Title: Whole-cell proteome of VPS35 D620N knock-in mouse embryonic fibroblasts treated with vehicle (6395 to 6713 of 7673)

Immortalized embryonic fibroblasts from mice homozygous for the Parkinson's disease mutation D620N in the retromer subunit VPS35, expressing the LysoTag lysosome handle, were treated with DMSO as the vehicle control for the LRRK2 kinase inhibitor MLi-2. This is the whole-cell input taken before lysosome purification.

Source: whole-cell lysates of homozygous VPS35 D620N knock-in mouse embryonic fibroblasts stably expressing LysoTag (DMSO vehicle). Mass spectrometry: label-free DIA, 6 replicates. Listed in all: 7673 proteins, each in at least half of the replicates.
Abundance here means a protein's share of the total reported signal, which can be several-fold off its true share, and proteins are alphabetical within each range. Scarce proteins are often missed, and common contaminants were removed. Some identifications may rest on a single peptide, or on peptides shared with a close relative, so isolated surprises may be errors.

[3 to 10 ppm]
- Aagab
- Adgrl3
- Adipor1
- Afg1l
- Ago3
- Aifm2
- Alg13
- Ankrd40
- Ano8
- Anpep
- Ap1s2
- Ap4m1
- Ap5b1
- Aplf
- Arap1
- Arid4b
- Arln
- Atg2a
- Atraid
- Atxn3
- Bag4
- Baz2b
- Bcas3
- Bcl7b
- Bhlhe40
- Bmal2
- Bmper
- Brat1
- Btbd9
- Bub1
- C2cd3
- C2cd5
- Cab39l
- Calhm5
- Casp7
- Ccdc61
- Ccdc90b
- Cchcr1
- Ccnt2
- Cd68
- Cdca7
- Cdk10
- Cdk2ap1
- Cdkn1a
- Cdkn1b
- Cdyl2
- Cenpi
- Cep135
- Cep152
- Cep57
- Cep68
- Chd6
- Chst12
- Ckap2l
- Clcn2
- Cnih1
- Cp
- Cpq
- Cuedc2
- D2hgdh
- Def8
- Dgcr2
- Dhdds
- Dhx34
- Dixdc1
- Dnajc14
- Dnlz
- Dpy19l4
- Dtd2
- Dxo
- Dzip3
- Emp3
- Emsy
- Epg5
- Ercc4
- Ereg
- Etfrf1
- Faap100
- Fam120b
- Fam133b
- Fam193b
- Fam234b
- Fastkd1
- Fastkd3
- Fbxo4
- Fibp
- Flcn
- Foxo1
- Fut10
- Fxyd5
- Fzd1
- Gabpb2
- Gcc1
- Ghr
- Ginm1
- Gk5
- Gpn1
- Gprc5b
- Gtpbp3
- Hal
- Haspin
- Haus1
- Hikeshi
- Hoxd12
- Hps5
- Hspa12b
- Ids
- Iffo2
- Ifih1
- Ifnar1
- Il11ra2/Il11ra1
- Il12b
- Il17ra
- Ing2
- Ing5
- Itga2
- Josd1
- Kansl3
- Katnb1
- Klf3
- Klf4
- Klf5
- Leprot
- Lrp10
- Lrp5
- Lrrc32
- Lrrcc1
- Lsm11
- Lurap1l
- Lyrm2
- Malsu1
- Map3k1
- Map3k2
- Mapk13
- Mapk9
- Mapre2
- Marchf3
- Marf1
- Mgat5
- Mid1ip1
- Mief1
- Mier1
- Mis18bp1
- Mrgprf
- Mrm2
- Msl2
- Msrb2
- Mtatp6
- Mtmr12
- Mtr
- Mustn1
- N4bp2l2
- Ncoa2
- Nfatc4
- Notch3
- Nrif1
- Nthl1
- Nudt16
- Nudt3
- Nus1
- Oard1
- Obi1
- Ociad2
- Olfml3
- Osgepl1
- Osr1
- Ostm1
- Ovol3
- P33monox
- P3h2
- Pank2
- Pank3
- Pank4
- Papolg
- Pcgf6
- Pcmtd2
- Pdxp
- Pex26
- Pex6
- Pgpep1
- Phaf1
- Pigq
- Pla2g12a
- Plekha3
- Plin2
- Pltp
- Pnkd
- Pnpo
- Poc1a
- Polr3g
- Pou2f1
- Ppp2r5a
- Ppp3r1
- Prkag2
- Prkd1
- Pros1
- Pstpip2
- Ptgr2
- Ptpre
- Pus7l
- R3hdm2
- R3hdm4
- Rab11fip1
- Rab29
- Rab3ip
- Rabep2
- Rabl2
- Rarg
- Rasa4
- Rbck1
- Rc3h2
- Rcbtb2
- Rchy1
- Rdh12
- Recql5
- Rgs10
- Rilpl1
- Rnf145
- Rnf149
- Rnf25
- Rnf41
- Rnf6
- rp9
- Rps6ka5
- Rwdd2b
- Ryk
- Samd4b
- Samd8
- Sbf2
- Scai
- Sdc3
- Selenoh
- Senp6
- Setdb2
- Sf3b5
- Sharpin
- Sirt6
- Ska1
- Slc17a5
- Slc18b1
- Slc25a19
- Slc25a44
- Slc26a11
- Slc39a13
- Slc39a3
- Slc41a2
- Slc45a4
- Slc5a6
- Slc66a2
- Snx14
- Snx30
- Spice1
- Spindoc
- Srf
- Ssh1
- St3gal1
- St3gal4
- St3gal5
- Stau2
- Stk35
- Stk39
- Strada
- Sulf2
- Supt20h
- Susd6
- Sync
- Taf1c
- Taf4b
- Tbc1d22a
- Tgfbr1
- Thap4
- Tiam1
- Tipin
- Tle1
- Tmcc1
- Tmco6
- Tmem135
- Tmem175
- Tmem176a
- Tnfaip1
- Tnfrsf1a
- Tnfrsf1b
- Tnip1
- Tonsl
- Tp53rkb
- Tpcn1
- Tpmt
- Trim41
- Trmt2b
- Trnau1ap
- Tsc2
- Tsen54
- Tstd3
- Ttl
- Ttpal
- Ttyh2
- Txlng
- Tyw5
- Ubn2
- Ubr3
- Uck1
- Unk
- Usp1
- Usp42
- Vhl
- Vill
- Vrk3
- Wdr89
- Whr1
- Xylt2
- Zdhhc8
- Zfp57
- Zfp62
- Zfyve1
- Zfyve19
- Zmym3
- Znf143
- Znf518b
- Znf524